Serum lipids years before liver cancer diagnosis versus matched controls in a human cohort, positive-ion LC-MS

This is a nested case-control study within the Alpha-Tocopherol, Beta-Carotene Cancer Prevention Study, a trial in male smokers. It compares fasting baseline serum from participants later diagnosed with liver cancer with serum from controls matched on age, blood-draw date and sample handling. Because the blood was drawn before diagnosis, differences are less likely to reflect effects of an established tumour, though undetected disease cannot be excluded. Lipids were profiled by untargeted reversed-phase LC-MS in positive-ion mode.

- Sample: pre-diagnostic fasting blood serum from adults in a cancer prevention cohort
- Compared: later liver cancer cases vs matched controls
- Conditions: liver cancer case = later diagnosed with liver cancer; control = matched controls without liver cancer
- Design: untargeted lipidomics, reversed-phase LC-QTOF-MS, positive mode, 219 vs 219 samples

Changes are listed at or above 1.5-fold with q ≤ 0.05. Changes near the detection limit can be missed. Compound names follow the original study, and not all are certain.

Of 323 compounds compared, 3 were higher and none lower in “liver cancer case” than in “control”.

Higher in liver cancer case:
name	fold	consistent_replicates
TG 14:0_15:0_18:1	1.7×	186/219
TG 16:0_16:0_18:0	1.7×	156/219
TG 46:0	1.5×	156/219

The triacylglycerols found higher in future cases carry only saturated or monounsaturated chains: TG 46:0, TG 16:0_16:0_18:0 and TG 14:0_15:0_18:1. That pattern resembles products of de novo lipogenesis, although the odd-chain 15:0 more likely reflects dairy fat intake. These are associations measured years before diagnosis and do not show that the lipids cause cancer.